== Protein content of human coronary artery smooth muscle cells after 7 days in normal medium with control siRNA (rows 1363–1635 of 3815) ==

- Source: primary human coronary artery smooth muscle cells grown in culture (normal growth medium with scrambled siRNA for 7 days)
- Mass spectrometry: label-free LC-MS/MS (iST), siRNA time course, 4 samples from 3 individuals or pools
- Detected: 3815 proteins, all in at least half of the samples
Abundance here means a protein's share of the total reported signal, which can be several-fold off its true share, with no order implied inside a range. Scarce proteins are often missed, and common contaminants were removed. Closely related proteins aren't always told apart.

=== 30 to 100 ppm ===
A0A096LPI6 (Uncharacterized protein); A0A140VJF4 (Biliverdin reductase A); A0A140VJK2 (Glycerol-3-phosphate dehydrogenase); A0A140VJP2 (Methionine adenosyltransferase 2 subunit beta); A0A140VJR3 (Phosphoglycerate kinase); A0A140VK53 (Testicular secretory protein Li 53); A0A140VK73 (Testis secretory sperm-binding protein Li 200a); A0A1U9X8I7 (Superkiller complex protein 2); A8K2G0 (Secretory carrier-associated membrane protein); A8K2U2 (cDNA FLJ75392, highly similar to Homo sapiens hexokinase II (HKII) mRNA).
A8K2W7 (cDNA FLJ78119, highly similar to Homo sapiens G1 to S phase transition 1 (GSPT1), mRNA); A8K6A7 (Alpha-mannosidase); A8K8F9 (Phosphoinositide phospholipase C); A8K940 (cDNA FLJ77630, highly similar to Homo sapiens BPY2 interacting protein 1, mRNA); A8K9E1 (cDNA FLJ77957, highly similar to Homo sapiens HBS1-like (S. cerevisiae) (HBS1L), mRNA); ACOT7 (Cytosolic acyl coenzyme A thioester hydrolase) [O00154]; ACSS2 (Acetyl-coenzyme A synthetase, cytoplasmic) [Q9NR19]; ACTL6A (Actin-like protein 6A) [O96019]; ADA (Adenosine deaminase) [P00813]; ADH1B (All-trans-retinol dehydrogenase [NAD(+)] ADH1B) [P00325].
ADPGK (ADP-dependent glucokinase) [Q9BRR6]; AGFG1 (ArfGAP with FG repeats 1 isoform 2) [A0A0S2Z462]; AMPD2 (AMP deaminase) [A0A024R098]; ANP32B (Acidic leucine-rich nuclear phosphoprotein 32 family member B) [Q92688]; AP2A2 (AP-2 complex subunit alpha-2) [O94973]; AP3M1 (AP-3 complex subunit mu-1) [Q9Y2T2]; API5 (Apoptosis inhibitor 5) [Q9BZZ5]; APOA1BP (NAD(P)H-hydrate epimerase) [B4DP80]; APP (Amyloid beta A4 protein isoform a) [A0A218KGR2]; ARF5 (ADP-ribosylation factor 5) [A4D0Z3].
ARFGAP2 (ADP-ribosylation factor GTPase-activating protein 2) [Q8N6H7]; ARMT1 (Damage-control phosphatase ARMT1) [Q9H993]; ARSB (Arylsulfatase B, isoform CRA_a) [A0A024RAJ9]; ATP2B1 (Plasma membrane calcium-transporting ATPase 1) [P20020]; ATP5F1C (ATP synthase F(1) complex subunit gamma, mitochondrial) [P36542]; ATP5MG (ATP synthase F(0) complex subunit g, mitochondrial) [O75964]; ATXN10 (Ataxin-10) [Q9UBB4]; B2R4I8 (cDNA, FLJ92106, highly similar to Homo sapiens adaptor-related protein complex 3, sigma 1 subunit(AP3S1), mRNA); B2R665 (cDNA, FLJ92810, highly similar to Homo sapiens protein phosphatase 1G (formerly 2C), magnesium-dependent, gamma isoform (PPM1G), mRNA); B2R694 (Terpene cyclase/mutase family member).
B2R7D2 (cDNA, FLJ93389, highly similar to Homo sapiens multiple inositol polyphosphate histidine phosphatase, 1 (MINPP1), mRNA); B2R7U4 (Heme oxygenase); B2R7Y0 (cDNA, FLJ93654, highly similar to Homo sapiens serpin peptidase inhibitor, clade B (ovalbumin), member 2 (SERPINB2), mRNA); B2R9S4 (cDNA, FLJ94534, highly similar to Homo sapiens capping protein (actin filament), gelsolin-like(CAPG), mRNA); B2RB23 (cDNA, FLJ95265, highly similar to Homo sapiens acetyl-Coenzyme A acyltransferase 2 (mitochondrial 3-oxoacyl-Coenzyme A thiolase) (ACAA2), nuclear gene encoding mitochondrial protein, mRNA); B2RBI2 (cDNA, FLJ95525, highly similar to Homo sapiens synapse associated protein 1, SAP47 homolog (Drosophila) (SYAP1), mRNA); B2RBL3 (Thymidine phosphorylase); B2RCP7 (cDNA, FLJ96197, highly similar to Homo sapiens connective tissue growth factor (CTGF), mRNA); B2RD36 (Carboxymethylenebutenolidase homolog); B2RDD7 (Protein arginine N-methyltransferase 5).
B3KM97 (cDNA FLJ10554 fis, clone NT2RP2002385, highly similar to Synaptic glycoprotein SC2); B3KMV8 (cDNA FLJ12766 fis, clone NT2RP2001520, highly similar to Calcium-binding mitochondrial carrier protein Aralar1); B3KXB8 (cDNA FLJ45106 fis, clone BRAWH3033293, highly similar to Synaptopodin); B4DJ38 (cDNA FLJ56092, highly similar to Pentatricopeptide repeat protein 1); B4DN28 (cDNA FLJ54639, highly similar to Integrin alpha-8); B4E1J8 (cDNA FLJ56285, highly similar to ADP-ribosylation factor-like protein 8B); B4E3D4 (cDNA FLJ56293, highly similar to Transmembrane glycoprotein NMB); B7Z8Q2 (cDNA FLJ55606, highly similar to Alpha-2-HS-glycoprotein); BIN1 (Myc box-dependent-interacting protein 1) [O00499]; BLMH (Bleomycin hydrolase) [Q13867].
C3 (Complement C3) [P01024]; C4A (Complement C4-A) [A0A0G2JPR0]; C9orf19 (Chromosome 9 open reading frame 19, isoform CRA_a) [D3DRP5]; CACYBP (Calcyclin binding protein) [Q6NVY0]; CAP2 (Adenylyl cyclase-associated protein 2) [P40123]; CARHSP1 (Calcium-regulated heat-stable protein 1) [Q9Y2V2]; CBSL (Cystathionine beta-synthase-like protein) [P0DN79]; CCAR1 (Cell division cycle and apoptosis regulator protein 1) [Q8IX12]; CCDC124 (Coiled-coil domain-containing protein 124) [Q96CT7]; CCN1 (CCN family member 1) [O00622].
CD81 (Tetraspanin) [A6NMH8]; CHMP1A (Charged multivesicular body protein 1a) [Q9HD42]; COMMD3 (COMM domain-containing protein 3) [Q9UBI1]; COMMD8 (COMM domain-containing protein 8) [Q9NX08]; COPS3 (COP9 signalosome complex subunit 3) [Q9UNS2]; COPS8 (COP9 constitutive photomorphogenic homolog subunit 8 (Arabidopsis), isoform CRA_a) [A0A024R4D1]; COPZ2 (Coatomer subunit zeta-2) [Q9P299]; COX6C (Cytochrome c oxidase subunit VIc, isoform CRA_a) [A0A024R9B7]; COX7A2 (Cytochrome c oxidase subunit 7A2, mitochondrial) [H0UI06]; COX7C (Cytochrome c oxidase subunit 7C, mitochondrial) [P15954].
CPNE3 (Copine III, isoform CRA_a) [A0A024R994]; CPPED1 (Serine/threonine-protein phosphatase CPPED1) [Q9BRF8]; CRIP2 (Cysteine-rich protein 2) [P52943]; CTHRC1 (Collagen triple helix repeat-containing protein 1) [Q96CG8]; CUL2 (Cullin-2) [A0A0A0MTN0]; CYFIP1 (Cytoplasmic FMR1-interacting protein 1) [Q7L576]; CYRIB (CYFIP-related Rac1 interactor B) [Q9NUQ9]; DAZAP1 (DAZ associated protein 1 isoform 1) [A0A0S2Z569]; DCUN1D1 (DCN1-like protein 1) [Q96GG9]; DDRGK1 (DDRGK domain-containing protein 1) [Q96HY6].
DDX6 (Probable ATP-dependent RNA helicase DDX6) [P26196]; DECR1 (2,4-dienoyl-CoA reductase [(3E)-enoyl-CoA-producing], mitochondrial) [Q16698]; DHRS7 (Dehydrogenase/reductase SDR family member 7) [Q9Y394]; DLAT (Acetyltransferase component of pyruvate dehydrogenase complex) [A0A024R3D8]; DNAJB12 (DnaJ (Hsp40) homolog, subfamily B, member 12, isoform CRA_c) [J3KPS0]; DNAJC1 (DnaJ homolog subfamily C member 1) [Q96KC8]; DNAJC10 (DnaJ homolog subfamily C member 10) [Q8IXB1]; DNAJC13 (DnaJ homolog subfamily C member 13) [O75165]; DPP7 (Dipeptidyl peptidase 2) [Q9UHL4]; DSP (Desmoplakin) [P15924].
DUSP23 (Dual specificity protein phosphatase 23) [Q9BVJ7]; E7D7X9 (Pyrroline-5-carboxylate reductase); EDC4 (Enhancer of mRNA-decapping protein 4) [Q6P2E9]; EDF1 (Endothelial differentiation-related factor 1) [O60869]; EEF1E1 (Eukaryotic translation elongation factor 1 epsilon-1) [O43324]; EFEMP1 (EGF containing fibulin-like extracellular matrix protein 1 isoform 1) [A0A0S2Z4F1]; EIF1 (Eukaryotic translation initiation factor 1) [K7EM18]; EIF2A (Eukaryotic translation initiation factor 2A) [Q9BY44]; ETHE1 (Persulfide dioxygenase ETHE1, mitochondrial) [M0QXB5]; EVI5L (EVI5-like protein) [Q96CN4].
EWSR1 (RNA-binding protein EWS) [Q01844]; EXOC4 (Exocyst complex component 4) [Q6NX51]; FAF2 (FAS-associated factor 2) [Q96CS3]; FAM114A2 (Protein FAM114A2) [Q9NRY5]; FIS1 (Mitochondrial fission 1 protein) [Q9Y3D6]; FLAD1 (FAD synthase) [Q8NFF5]; FLOT1 (Flotillin-1) [O75955]; FNDC3B (Fibronectin type III domain-containing protein 3B) [Q53EP0]; FSTL1 (Follistatin-related protein 1) [Q12841]; GBF1 (Golgi-specific brefeldin A-resistance guanine nucleotide exchange factor 1) [Q92538].
GIT2 (ARF GTPase-activating protein GIT2) [Q14161]; GMPPA (GDP-mannose pyrophosphorylase A, isoform CRA_a) [A0A024R482]; GNA11 (Guanine nucleotide-binding protein subunit alpha-11) [P29992]; GNPNAT1 (Glucosamine 6-phosphate N-acetyltransferase) [Q96EK6]; GOLGA2 (Golgin subfamily A member 2) [Q08379]; GOLIM4 (Golgi integral membrane protein 4) [O00461]; GOPC (Golgi-associated PDZ and coiled-coil motif-containing protein) [Q9HD26]; GOSR2 (Golgi SNAP receptor complex member 2) [I3NI02]; GPC1 (Glypican-1) [P35052]; GPS1 (COP9 signalosome complex subunit 1) [Q13098].
GPX4 (Glutathione peroxidase) [A0A087WT12]; GSTT1 (Glutathione S-transferase theta-1) [P30711]; H2AZ1 (Histone H2A.Z) [P0C0S5]; HADH (Hydroxyacyl-coenzyme A dehydrogenase, mitochondrial) [E9PF18]; hCG_2043376 (HCG2043376, isoform CRA_b) [A0A024R0I3]; HEL103 (Signal recognition particle subunit SRP72) [V9HWK0]; HERC4 (Probable E3 ubiquitin-protein ligase HERC4) [Q5GLZ8]; HIBADH (3-hydroxyisobutyrate dehydrogenase) [A0A024RA75]; HLA-B (HLA class I histocompatibility antigen, B alpha chain) [P01889]; HLA-C (HLA class I histocompatibility antigen, C alpha chain) [P10321].
HMGA1 (High mobility group AT-hook 1, isoform CRA_b) [A0A024RCT9]; HNRNPA0 (Heterogeneous nuclear ribonucleoprotein A0) [Q13151]; HPRT1 (Hypoxanthine phosphoribosyltransferase) [A0A140VJL3]; HSPA12A (Heat shock 70 kDa protein 12A) [O43301]; HSPA2 (Heat shock-related 70 kDa protein 2) [P54652]; IDH3A (Isocitrate dehydrogenase [NAD] subunit alpha, mitochondrial) [P50213]; IL6ST (Interleukin-6 receptor subunit beta) [P40189]; IMPAD1 (Inositol monophosphatase domain containing 1, isoform CRA_a) [A0A024R7W0]; IST1 (IST1 homolog) [P53990]; ITCH (E3 ubiquitin-protein ligase Itchy homolog) [Q96J02].
LMF2 (Lipase maturation factor 2) [Q9BU23]; LPCAT2 (Lysophosphatidylcholine acyltransferase 2) [Q7L5N7]; LSM6 (U6 snRNA-associated Sm-like protein LSm6) [P62312]; LTBP1 (Latent-transforming growth factor beta-binding protein 1) [Q14766]; LYPLA1 (Acyl-protein thioesterase 1) [A0A087X1K9]; MAGT1 (Magnesium transporter protein 1) [A0A087WU53]; MAP7D1 (MAP7 domain-containing protein 1) [Q3KQU3]; MAPRE2 (Microtubule-associated protein RP/EB family member 2) [Q15555]; MBNL2 (Muscleblind-like protein 2) [Q5VZF2]; MICAL2 ([F-actin]-monooxygenase MICAL2) [O94851].
MOB1B (MOB kinase activator 1B) [Q7L9L4]; MOXD1 (DBH-like monooxygenase protein 1) [Q6UVY6]; MPI (Mannose-6-phosphate isomerase) [P34949]; MPST (3-mercaptopyruvate sulfurtransferase) [P25325]; MRPS22 (Small ribosomal subunit protein mS22) [P82650]; MTCH2 (Mitochondrial carrier homolog 2) [Q9Y6C9]; MTHFD1L (MTHFD1L protein) [B7ZM99]; MYL4 (Myosin light chain 4) [P12829]; NAGLU (Alpha-N-acetylglucosaminidase) [P54802]; NCEH1 (Neutral cholesterol ester hydrolase 1) [A0A0A0MTJ9].
NCLN (BOS complex subunit NCLN) [Q969V3]; NDUFA4 (Cytochrome c oxidase subunit NDUFA4) [O00483]; NDUFA9 (NADH dehydrogenase [ubiquinone] 1 alpha subcomplex subunit 9, mitochondrial) [Q16795]; NDUFV2 (NADH dehydrogenase [ubiquinone] flavoprotein 2, mitochondrial) [E7EPT4]; NEK7 (NIMA (Never in mitosis gene a)-related kinase 7, isoform CRA_a) [A0A024R964]; NID1 (Nidogen-1) [P14543]; NIT2 (Omega-amidase NIT2) [Q9NQR4]; NOP58 (Nucleolar protein 58) [Q9Y2X3]; NQO2 (NAD(P)H dehydrogenase, quinone 2, isoform CRA_a) [A0A024QZT9]; NRAS (GTPase NRas) [P01111].
NUP93 (Nuclear pore complex protein Nup93) [H3BVG0]; OXCT1 (Succinyl-CoA:3-ketoacid coenzyme A transferase 1, mitochondrial) [P55809]; PAIP1 (Polyadenylate-binding protein-interacting protein 1) [Q9H074]; PARP4 (Protein mono-ADP-ribosyltransferase PARP4) [Q9UKK3]; PDXDC1 (Pyridoxal-dependent decarboxylase domain-containing protein 1) [Q6P996]; PFDN1 (Prefoldin subunit 1) [O60925]; PFDN5 (Prefoldin subunit 5) [Q99471]; PGM2L1 (Glucose 1,6-bisphosphate synthase) [Q6PCE3]; PIN1 (Peptidyl-prolyl cis-trans isomerase NIMA-interacting 1) [Q13526]; PLEKHO2 (Pleckstrin homology domain-containing family O member 2) [Q8TD55].
PPA2 (Inorganic pyrophosphatase 2, mitochondrial) [Q9H2U2]; PPP1CB (Serine/threonine-protein phosphatase PP1-beta catalytic subunit) [P62140]; PRKCA (Protein kinase C) [A0A169TED2]; PRMT1 (Protein arginine N-methyltransferase 1) [Q99873]; PRRC1 (Protein PRRC1) [Q96M27]; PRRC2C (Protein PRRC2C) [Q9Y520]; PSMD8 (26S proteasome non-ATPase regulatory subunit 8) [P48556]; PTGES2 (Prostaglandin E synthase 2) [Q9H7Z7]; PVR (Poliovirus receptor) [A0A0C4DG49]; PXN (Paxillin) [A0A1B0GTU4].
PYM1 (Partner of Y14 and mago) [Q9BRP8]; Q14473 (Globin domain-containing protein); RAB18 (Ras-related protein Rab-18) [Q9NP72]; RAB21 (RAB21, member RAS oncogene family, isoform CRA_a) [A0A024RBA9]; RAB32 (Ras-related protein Rab-32) [Q13637]; RAB35 (Ras-related protein Rab-35) [Q15286]; RAB3GAP1 (RAB3 GTPase activating protein subunit 1) [B9A6J2]; RAB5A (RAB5A, member RAS oncogene family, isoform CRA_a) [A0A024R2K1]; RABGGTA (RABGGTA protein) [Q6FHF7]; RAD50 (DNA repair protein RAD50) [Q92878].
RALY (RNA-binding protein Raly) [Q9UKM9]; RECQL (ATP-dependent DNA helicase Q1) [P46063]; RHEB (Ras homolog enriched in brain) [A0A090N900]; RMDN1 (Regulator of microtubule dynamics protein 1) [Q96DB5]; ROCK1 (Rho-associated protein kinase) [D9ZGF8]; RRAS2 (Ras-related protein R-Ras2) [P62070]; SCAMP3 (Secretory carrier-associated membrane protein 3) [O14828]; SCYL1 (N-terminal kinase-like protein) [Q96KG9]; SDCBP (Syndecan binding protein (Syntenin), isoform CRA_a) [G5EA09]; SEC16A (Protein transport protein Sec16A) [O15027].
SEC24B (Protein transport protein Sec24B) [O95487]; SEC62 (Translocation protein SEC62) [Q99442]; SEC63 (SEC63-like (S. cerevisiae)) [A0A0S2Z5M1]; SEPHS1 (Selenide, water dikinase 1) [P49903]; SERPINB1 (Leukocyte elastase inhibitor) [P30740]; SF3A1 (Splicing factor 3a, subunit 1, 120kDa, isoform CRA_a) [A0A024R1K8]; SFRS3 (Splicing factor arginine/serine-rich 3) [B2R6F3]; SGSH (N-sulphoglucosamine sulphohydrolase) [P51688]; SGTA (Small glutamine-rich tetratricopeptide repeat-containing protein alpha) [O43765]; SLC16A1 (Solute carrier family 16 (Monocarboxylic acid transporters), member 1, isoform CRA_b) [A0A024R0H1].
SLC25A4 (ADP/ATP translocase 1) [P12235]; SLC25A5 (SLC25A5 protein) [Q6NVC0]; SLC4A7 (Anion exchange protein) [B5M450]; SLMAP (Sarcolemmal membrane-associated protein) [Q14BN4]; SNRPE (Small nuclear ribonucleoprotein E) [P62304]; SPTLC1 (Serine palmitoyltransferase, long chain base subunit 1, isoform CRA_a) [A0A024R277]; SRRT (Serrate RNA effector molecule homolog) [Q9BXP5]; SRSF9 (Serine/arginine-rich splicing factor 9) [Q13242]; STT3B (Dolichyl-diphosphooligosaccharide--protein glycosyltransferase subunit STT3B) [Q8TCJ2]; STXBP3 (Syntaxin-binding protein 3) [O00186].
SUCLG1 (Succinate--CoA ligase [ADP/GDP-forming] subunit alpha, mitochondrial) [P53597]; SULF1 (Extracellular sulfatase) [A0A024R809]; SURF4 (Surfeit locus protein 4) [O15260]; SWAP70 (Switch-associated protein 70) [Q9UH65]; TBC1D15 (TBC1 domain family member 15) [Q8TC07]; TCEA1 (Transcription elongation factor A protein 1) [A0A1W2PPZ5]; TCP11L1 (T-complex protein 11-like protein 1) [E9PJ55]; TGOLN2 (Trans-Golgi network integral membrane protein 2) [O43493]; THOP1 (Thimet oligopeptidase) [P52888]; THRAP3 (Thyroid hormone receptor-associated protein 3) [Q9Y2W1].
THY1 (Thy-1 membrane glycoprotein) [E9PNQ8]; TIMM44 (Mitochondrial import inner membrane translocase subunit TIM44) [O43615]; TJP1 (Tight junction protein 1 (Zona occludens 1), isoform CRA_a) [G3V1L9]; TMEM119 (Transmembrane protein 119) [Q4V9L6]; TMEM214 (Transmembrane protein 214) [Q6NUQ4]; TNXB (Tenascin-X) [A0A140TA33]; TPBG (Trophoblast glycoprotein) [Q13641]; TRAPPC3 (Trafficking protein particle complex subunit) [A0A087WWM0]; TRIP11 (Thyroid receptor-interacting protein 11) [Q15643]; TSG101 (Tumor susceptibility gene 101 protein) [Q99816].
TSNAX (Translin-associated factor X, isoform CRA_c) [A0A024R3V8]; TST (Thiosulfate sulfurtransferase) [Q16762]; UBE2I (SUMO-conjugating enzyme UBC9) [P63279]; UBE2M (NEDD8-conjugating enzyme Ubc12) [P61081]; UFD1 (Ubiquitin recognition factor in ER-associated degradation protein 1) [Q92890]; UNC45A (Protein unc-45 homolog A) [A0A1W2PNX8]; UQCRFS1 (Cytochrome b-c1 complex subunit Rieske, mitochondrial) [P47985]; VAMP3 (Vesicle-associated membrane protein 3) [Q15836]; VPS29 (Vacuolar protein sorting-associated protein 29) [F8VXU5]; VPS4B (Vacuolar protein sorting 4B (Yeast), isoform CRA_a) [A0A024R2C5].
ZC3HAV1 (Zinc finger CCCH-type antiviral protein 1) [Q7Z2W4]; ZMPSTE24 (CAAX prenyl protease 1 homolog) [O75844]; ZPR1 (Zinc finger protein ZPR1) [O75312].